## Zfp212 (Zinc finger protein 212) in Mus musculus [G3X8R7]

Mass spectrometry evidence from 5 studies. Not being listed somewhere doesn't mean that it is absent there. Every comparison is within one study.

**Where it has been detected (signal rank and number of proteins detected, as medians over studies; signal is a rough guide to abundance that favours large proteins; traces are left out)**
• mini-oocytes: rank 3900 of 6000 (1 study)
• MH22a cells: rank 4000 of 6300 (1 study)
• CD8+ T cells: rank 4300 of 6500 (1 study)

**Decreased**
• TLR9 ligand added vs none, in Rock1 knockout B cells stimulated with anti-IgM and anti-CD40 [splenic CD23+ B cells from mice, purified and stimulated in vitro]: 1.3-fold (n=4)
• Elp3 knockout vs control, both with 50 nM rapamycin [mouse EPP2 pancreatic cancer cells with doxycycline-induced Cas9]: 1.7-fold (n=5)